CDHR5 (Cadherin-related family member 5), Homo sapiens

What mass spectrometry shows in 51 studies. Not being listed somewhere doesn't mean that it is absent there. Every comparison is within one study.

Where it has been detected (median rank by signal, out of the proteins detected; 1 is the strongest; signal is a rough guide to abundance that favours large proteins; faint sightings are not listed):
- 3D intestinal model; #41 of 1100 (1 study)
- 3D intestinal model (Homo sapiens with Entamoeba histolytica); #58 of 1200 (1 study)
- feces; #90 of 610 (1 study)
- stool; #140 of 370 (1 study)
- intestinal organoid monolayers (Homo sapiens with microbial community); #610 of 6300 (1 study)
- urine; #380 of 1500 (9 studies, middle half 370 to 560)
- jejunal mucosa; #920 of 6400 (1 study)
- amniotic fluid; #540 of 1700 (2 studies, 400 to 680)
- jejunal enterocytes; #1100 of 6200 (1 study)
- intestine; #780 of 2400 (2 studies, 670 to 880)
- small intestine epithelium; #580 of 890 (1 study)
- kidney cortex; #1800 of 6200 (1 study)
- kidney tubulointerstitium; #1900 of 6800 (1 study)
- feces (microbial community with Homo sapiens); #930 of 1600 (2 studies, 51 to 1800)
- colon goblet cells; #2200 of 6800 (1 study)
- choroid plexus organoids; #2100 of 6300 (1 study)
- kidney; #2000 of 3900 (3 studies, 1300 to 2200)
- Caco-2 cells (Homo sapiens with Severe acute respiratory syndrome coronavirus 2); #2300 of 5200 (1 study)
- kidney tubules; #2200 of 5000 (1 study)
- liver spheroids; #2700 of 5900 (1 study)
- hepatocytes; #2300 of 4100 (1 study)
- transplanted colon organoids; #3000 of 6700 (1 study)
- colon organoids; #3400 of 7500 (1 study)
- ileum; #2400 of 3500 (1 study)
- jejunal enteroids; #3900 of 6700 (1 study)
- intestinal epithelial cell monolayers; #3600 of 5500 (1 study)
- colorectal tumor; #5100 of 10000 (1 study)
- liver; #4300 of 6200 (2 studies, 3600 to 4900)

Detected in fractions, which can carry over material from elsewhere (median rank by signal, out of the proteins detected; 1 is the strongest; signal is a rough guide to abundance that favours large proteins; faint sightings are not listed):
- amniotic fluid, extracellular vesicles; #160 of 3400 (3 studies, 23 to 860)
- wastewater, soluble fraction (Homo sapiens with Sus scrofa with Gallus gallus with Bos taurus with Rattus norvegicus with Mus musculus); #80 of 620 (1 study)
- Caco-2 cells, membranes; #200 of 2600 (1 study)
- Caco-2 cells, extracellular vesicles; #180 of 1700 (1 study)
- blood plasma, depleted of abundant proteins; #250 of 1100 (3 studies, 230 to 490)
- Caco-2 cells, culture medium; #500 of 2200 (1 study)

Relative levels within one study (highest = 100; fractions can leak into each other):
- Caco-2 cells membranes 100

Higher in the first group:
- differentiated epithelial cells of human colon organoids grown in vitro vs stem cells of human colon organoids grown in vitro; differentiated cells vs stem cells: 2x (n=3)
- human jejunal enteroids derived from adult stem cells; basal-out suspension culture vs Matrigel culture, both in differentiation medium for 6 days: 8.7x (n=4)
- human jejunal enteroids derived from adult stem cells; apical-out suspension culture vs Matrigel culture, both in differentiation medium for 6 days: 37x (n=4)
- liver tissue from patients with hepatocellular carcinoma; hepatocellular carcinoma tumor vs adjacent non-tumor tissue: 3x (n=124)
- fresh-frozen tumour tissue from patients with liver or bile duct cancers; hepatocellular carcinoma vs intrahepatic cholangiocarcinoma on normal liver: 36x (n=6)

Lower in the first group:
- albumin-depleted amniotic fluid from pregnant women; about 26 weeks vs about 20 weeks of gestation: 1.8x (n=7)
- albumin-depleted amniotic fluid from pregnant women; about 31-33 weeks vs about 20 weeks of gestation: 2x (n=7)
- extracellular vesicles isolated from human amniotic fluid; term vs second trimester gestation: 68x (n=6)
- extracellular vesicles isolated from the interstitium of human colon tissue; colon tumour vs non-tumour mucosa: 2.4x (n=10)
- colon tissue from colorectal cancer patients; colorectal cancer tumor vs adjacent normal tissue: 1.5x (n=45)
- human intestine tissue; ischemia-reperfusion stage 2 vs normal tissue: 2.6x (n=3)
- urine of adult people; CKD stage 3 vs healthy controls: 4.6x (n=6)
- urine of people in living kidney transplantation; recipients 4 weeks after transplantation vs donors before transplantation: 3.1x (n=23)

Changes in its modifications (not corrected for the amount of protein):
- S770 phosphorylation (Q9HBB8): human MIA PaCa-2 pancreatic cancer cells; MRTX1257 (24 h) vs DMSO: 1.4x higher (n=4)
- S770 phosphorylation (Q9HBB8): human SW837 colorectal cancer cells; MRTX1257 (24 h) vs DMSO: 1.5x higher (n=4)
- S770 phosphorylation (Q9HBB8): human SW837 colorectal cancer cells; MRTX1257 (72 h) vs DMSO: 2.2x higher (n=4)